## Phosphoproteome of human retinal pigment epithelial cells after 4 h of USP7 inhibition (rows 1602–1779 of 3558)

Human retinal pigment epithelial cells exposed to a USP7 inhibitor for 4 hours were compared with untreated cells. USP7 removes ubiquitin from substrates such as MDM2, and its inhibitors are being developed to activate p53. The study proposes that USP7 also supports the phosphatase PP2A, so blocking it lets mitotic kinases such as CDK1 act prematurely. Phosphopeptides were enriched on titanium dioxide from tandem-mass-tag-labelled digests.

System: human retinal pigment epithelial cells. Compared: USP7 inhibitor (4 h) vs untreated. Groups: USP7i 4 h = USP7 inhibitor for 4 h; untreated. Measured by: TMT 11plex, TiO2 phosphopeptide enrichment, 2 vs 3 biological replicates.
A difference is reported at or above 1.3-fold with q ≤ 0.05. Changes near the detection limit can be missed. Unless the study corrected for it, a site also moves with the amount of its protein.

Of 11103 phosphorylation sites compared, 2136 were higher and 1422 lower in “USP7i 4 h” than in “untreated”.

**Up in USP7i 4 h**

| gene | site | protein id | factor | same direction in |
| --- | --- | --- | --- | --- |
| NUP153 | S334 | P49790 | 1.9-fold | 2/2 |
| AHNAK2 | S2666 | Q8IVF2 | 1.9-fold | 2/2 |
| FLNB | S2107 | O75369 | 1.9-fold | 2/2 |
| INPP5F | S123 | Q9Y2H2 | 1.9-fold | 2/2 |
| HSPB1 | S199 | P04792 | 1.9-fold | 2/2 |
| CDC42EP1 | T367 | Q00587 | 1.9-fold | 2/2 |
| CDC25C | S168 | P30307 | 1.9-fold | 2/2 |
| DPYSL2 | T514 | Q16555 | 1.9-fold | 2/2 |
| BCLAF1 | S414 | Q9NYF8 | 1.9-fold | 2/2 |
| SLC2A1 | S465 | P11166 | 1.9-fold | 2/2 |
| KIN | S238 | O60870 | 1.9-fold | 2/2 |
| KTI12 | S184 | Q96EK9 | 1.9-fold | 2/2 |
| GTSE1 | S262 | Q9NYZ3 | 1.9-fold | 2/2 |
| AHNAK | S5400 | Q09666 | 1.9-fold | 2/2 |
| URB1 | S9 | O60287 | 1.9-fold | 2/2 |
| RPL27A | S68 | P46776 | 1.9-fold | 2/2 |
| OTUD7B/OTUD7A | S501 | Q6GQQ9 | 1.9-fold | 2/2 |
| AUP1 | T367 | Q9Y679 | 1.9-fold | 2/2 |
| PPP1R10 | S398 | Q96QC0 | 1.9-fold | 2/2 |
| VIM | T33 | P08670 | 1.9-fold | 2/2 |
| PPP1R18 | T199 | Q6NYC8 | 1.9-fold | 2/2 |
| MKI67 | S859 | P46013 | 1.9-fold | 2/2 |
| GTF2B | S92 | Q00403 | 1.9-fold | 2/2 |
| CDCA8 | S154 | Q53HL2 | 1.9-fold | 2/2 |
| MMS19 | S1027 | Q96T76 | 1.9-fold | 2/2 |
| ASAP1 | S1008 | Q9ULH1 | 1.9-fold | 2/2 |
| ENAH | S477 | Q8N8S7 | 1.9-fold | 2/2 |
| CFL1 | S41 | P23528 | 1.9-fold | 2/2 |
| CLSPN | S846 | Q9HAW4 | 1.9-fold | 2/2 |
| FASN | S2198 | P49327 | 1.9-fold | 2/2 |
| PLEC | S1435 | Q15149 | 1.9-fold | 2/2 |
| ALDOA | T49 | P04075 | 1.9-fold | 2/2 |
| SHC1 | S139 | P29353 | 1.9-fold | 2/2 |
| ERCC6L | T1063 | Q2NKX8 | 1.9-fold | 2/2 |
| NUMA1 | S2062 | Q14980 | 1.9-fold | 2/2 |
| SNX1 | S188 | Q13596 | 1.9-fold | 2/2 |
| AHNAK2 | S5175 | Q8IVF2 | 1.9-fold | 2/2 |
| RPL24 | S86 | P83731 | 1.9-fold | 2/2 |
| AKAP13 | T1149 | Q12802 | 1.9-fold | 2/2 |
| AKAP12 | S283 | Q02952 | 1.9-fold | 2/2 |
| MIA2/CTAGE4/CTAGE6/… | T1009 | Q96PC5 | 1.9-fold | 2/2 |
| INCENP | S143 | Q9NQS7 | 1.9-fold | 2/2 |
| FNDC3B | S260 | Q53EP0 | 1.9-fold | 2/2 |
| MAP1B | T1853 | P46821 | 1.9-fold | 2/2 |
| CCDC43 | S188 | Q96MW1 | 1.9-fold | 2/2 |
| RPRD2 | S1237 | Q5VT52 | 1.9-fold | 2/2 |
| CIRBP | S148 | Q14011 | 1.9-fold | 2/2 |
| ADD2 | S619 | P35612 | 1.9-fold | 2/2 |
| EIF4H | S150 | Q15056 | 1.9-fold | 2/2 |
| POGZ | S746 | Q7Z3K3 | 1.9-fold | 2/2 |
| EIF4G2 | T508 | P78344 | 1.9-fold | 2/2 |
| GTF2I | T558 | P78347 | 1.9-fold | 2/2 |
| BCL2L13 | S426 | Q9BXK5 | 1.9-fold | 2/2 |
| ELP4 | T39 | Q96EB1 | 1.9-fold | 2/2 |
| LMO7 | S882 | Q8WWI1 | 1.9-fold | 2/2 |
| PXN | T132 | P49023 | 1.9-fold | 2/2 |
| HDLBP | S152 | Q00341 | 1.9-fold | 2/2 |
| NMD3 | S468 | Q96D46 | 1.9-fold | 2/2 |
| CHD4 | T703 | Q14839 | 1.9-fold | 2/2 |
| MARCHF7 | S300 | Q9H992 | 1.9-fold | 2/2 |
| TNS3 | S1154 | Q68CZ2 | 1.9-fold | 2/2 |
| SQSTM1 | S224 | Q13501 | 1.9-fold | 2/2 |
| ASAP3 | S862 | Q8TDY4 | 1.9-fold | 2/2 |
| CSNK1E | S405 and/or S408 | P49674 | 1.9-fold | 2/2 |
| NOP56 | S563 | O00567 | 1.9-fold | 2/2 |
| MIA3 | S1706 | Q5JRA6 | 1.9-fold | 2/2 |
| TUBA1B/TUBA1A/TUBA3D/… | S48 | P68363 | 1.9-fold | 2/2 |
| ECHDC1 | S16 | Q9NTX5 | 1.9-fold | 2/2 |
| SRRM1 | S10 | Q8IYB3 | 1.9-fold | 2/2 |
| AKAP12 | S290 | Q02952 | 1.9-fold | 2/2 |
| PALLD | S984 | Q8WX93 | 1.9-fold | 2/2 |
| DBNL | S272 | Q9UJU6 | 1.9-fold | 2/2 |
| PLEC | S2039 | Q15149 | 1.9-fold | 2/2 |
| PEAK1 | S701 | Q9H792 | 1.9-fold | 2/2 |
| HDGF | S103 | P51858 | 1.9-fold | 2/2 |
| TJP1 | S1278 | Q07157 | 1.9-fold | 2/2 |
| AKAP12 | T1760 | Q02952 | 1.9-fold | 2/2 |
| HNRNPLL | S35 | Q8WVV9 | 1.9-fold | 2/2 |
| OGFR | S403 | Q9NZT2 | 1.9-fold | 2/2 |
| LMO7 | S1500 | Q8WWI1 | 1.9-fold | 2/2 |
| BUB1 | S459 | O43683 | 1.9-fold | 2/2 |
| BCL9L | S121 | Q86UU0 | 1.9-fold | 2/2 |
| SPECC1 | S847 | Q5M775 | 1.8-fold | 2/2 |
| ACSL3 | S683 | O95573 | 1.8-fold | 2/2 |
| RGL2 | S409 | O15211 | 1.8-fold | 2/2 |
| LYAR | S276 | Q9NX58 | 1.8-fold | 2/2 |
| SH3KBP1 | S436 | Q96B97 | 1.8-fold | 2/2 |
| MAP1B | S1427 | P46821 | 1.8-fold | 2/2 |
| UFD1 | S299 | Q92890 | 1.8-fold | 2/2 |

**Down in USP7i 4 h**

| gene | residue | accession | factor | same direction in |
| --- | --- | --- | --- | --- |
| LRWD1 | S251 | Q9UFC0 | 1.5-fold | 2/2 |
| PWP1 | T55 | Q13610 | 1.5-fold | 2/2 |
| NUCKS1 | T179 | Q9H1E3 | 1.5-fold | 2/2 |
| DLGAP4 | S763 | Q9Y2H0 | 1.5-fold | 2/2 |
| MAP1A | S2629 | P78559 | 1.5-fold | 2/2 |
| DOCK6 | S176 | Q96HP0 | 1.5-fold | 2/2 |
| NPM1 | S125 | P06748 | 1.5-fold | 2/2 |
| NCOA5 | S126 | Q9HCD5 | 1.5-fold | 2/2 |
| RBM12 | S420 | Q9NTZ6 | 1.5-fold | 2/2 |
| CCDC167 | S42 | Q9P0B6 | 1.5-fold | 2/2 |
| RBM8A | S42 | Q9Y5S9 | 1.5-fold | 2/2 |
| STX7 | S129 | O15400 | 1.5-fold | 2/2 |
| SF3B2 | S309 | Q13435 | 1.5-fold | 2/2 |
| CHAMP1 | S476 | Q96JM3 | 1.5-fold | 2/2 |
| RSF1 | T1305 | Q96T23 | 1.5-fold | 2/2 |
| SAFB2/SAFB | S246 | Q14151 | 1.5-fold | 2/2 |
| MKI67 | S2002 | P46013 | 1.5-fold | 2/2 |
| ZCCHC7 | S482 | Q8N3Z6 | 1.5-fold | 2/2 |
| YEATS2 | S118 | Q9ULM3 | 1.5-fold | 2/2 |
| SHCBP1 | S42 | Q8NEM2 | 1.5-fold | 2/2 |
| SNTB2 | S95 | Q13425 | 1.5-fold | 2/2 |
| CDK1/CDK2/CDK3 | Y15 | P06493 | 1.5-fold | 2/2 |
| PRR11 | S355 | Q96HE9 | 1.5-fold | 2/2 |
| SNX17 | S336 | Q15036 | 1.5-fold | 2/2 |
| NUCKS1 | S240 | Q9H1E3 | 1.5-fold | 2/2 |
| TRA2B | S22 | P62995 | 1.5-fold | 2/2 |
| SEPTIN9 | S82 | Q9UHD8 | 1.5-fold | 2/2 |
| AHCTF1 | S1541 | Q8WYP5 | 1.5-fold | 2/2 |
| CAP1 | S34 | Q01518 | 1.5-fold | 2/2 |
| SETD2 | T1853 | Q9BYW2 | 1.5-fold | 2/2 |
| CIZ1 | S838 | Q9ULV3 | 1.5-fold | 2/2 |
| ZC3HC1 | S321 | Q86WB0 | 1.5-fold | 2/2 |
| TFG | S152 | Q92734 | 1.5-fold | 2/2 |
| EIF4B | S422 | P23588 | 1.5-fold | 2/2 |
| TFG | S153 | Q92734 | 1.5-fold | 2/2 |
| NUCKS1 | S181 | Q9H1E3 | 1.5-fold | 2/2 |
| SRRM2 | S1561 | Q9UQ35 | 1.5-fold | 2/2 |
| EIF2AK2 | S83 | P19525 | 1.5-fold | 2/2 |
| GLYR1 | S158 | Q49A26 | 1.5-fold | 2/2 |
| SRRM2 | S1439 | Q9UQ35 | 1.5-fold | 2/2 |
| RPS10/RPS10P5 | T148 | P46783 | 1.5-fold | 2/2 |
| PHRF1 | S1371 | Q9P1Y6 | 1.5-fold | 2/2 |
| MAP1B | S891 | P46821 | 1.5-fold | 2/2 |
| OTUD7B | S464 | Q6GQQ9 | 1.5-fold | 2/2 |
| ABL2 | S620 | P42684 | 1.5-fold | 2/2 |
| NUMA1 | S1853 | Q14980 | 1.5-fold | 2/2 |
| NSUN2 | S751 | Q08J23 | 1.5-fold | 2/2 |
| CDC42EP1 | S302 | Q00587 | 1.5-fold | 2/2 |
| SASH1 | S137 | O94885 | 1.5-fold | 2/2 |
| SLU7 | S215 | O95391 | 1.5-fold | 2/2 |
| EIF3A | S584 | Q14152 | 1.5-fold | 2/2 |
| EPS15L1 | S255 | Q9UBC2 | 1.5-fold | 2/2 |
| MAP1B | S1276 | P46821 | 1.5-fold | 2/2 |
| PLEKHG3 | S488 | A1L390 | 1.5-fold | 2/2 |
| ZC3HC1 | S335 | Q86WB0 | 1.5-fold | 2/2 |
| PHF2 | S905 | O75151 | 1.5-fold | 2/2 |
| DST | S2553 | Q03001 | 1.5-fold | 2/2 |
| STRN4 | S234 | Q9NRL3 | 1.5-fold | 2/2 |
| C9orf78 | S24 | Q9NZ63 | 1.5-fold | 2/2 |
| PTPN14 | S314 | Q15678 | 1.5-fold | 2/2 |
| WNK1 | S185 | Q9H4A3 | 1.5-fold | 2/2 |
| FOXC2 | T280 | Q99958 | 1.5-fold | 2/2 |
| VPS4A | S97 | Q9UN37 | 1.5-fold | 2/2 |
| DHX29 | S200 | Q7Z478 | 1.5-fold | 2/2 |
| YAP1 | T110 | P46937 | 1.5-fold | 2/2 |
| AFAP1 | S679 | Q8N556 | 1.5-fold | 2/2 |
| DGCR8 | S377 | Q8WYQ5 | 1.5-fold | 2/2 |
| VPS4A | S99 | Q9UN37 | 1.5-fold | 2/2 |
| TRERF1 | S491 | Q96PN7 | 1.5-fold | 2/2 |
| DOCK7 | S900 | Q96N67 | 1.5-fold | 2/2 |
| CWC22 | S61 | Q9HCG8 | 1.5-fold | 2/2 |
| H1-10 | S31 | Q92522 | 1.5-fold | 2/2 |
| PCNT | S2477 | O95613 | 1.5-fold | 2/2 |
| TSR3 | S281 | Q9UJK0 | 1.5-fold | 2/2 |
| MYO18A | S2002 | Q92614 | 1.5-fold | 2/2 |
| NOP2 | S732 | P46087 | 1.5-fold | 2/2 |
| ALYREF | S8 | Q86V81 | 1.5-fold | 2/2 |
| IGF2R | S2350 | P11717 | 1.5-fold | 2/2 |
| RALBP1 | S92 and/or S93 | Q15311 | 1.5-fold | 2/2 |
| TLE3 | S203 | Q04726 | 1.5-fold | 2/2 |
| WWC1 | S947 | Q8IX03 | 1.5-fold | 2/2 |
| PHF10 | S50 | Q8WUB8 | 1.5-fold | 2/2 |
| FAM171A1 | S422 | Q5VUB5 | 1.5-fold | 2/2 |
| KIF1C | S674 and/or S676 | O43896 | 1.5-fold | 2/2 |
| ANKS1A | S661 | Q92625 | 1.5-fold | 2/2 |
| MAP1B | S1793 | P46821 | 1.5-fold | 2/2 |
| SAMD4A | S420 and/or T424 | Q9UPU9 | 1.5-fold | 2/2 |
| LYN | S13 | P07948 | 1.5-fold | 2/2 |
| RBM15B | S265 | Q8NDT2 | 1.5-fold | 2/2 |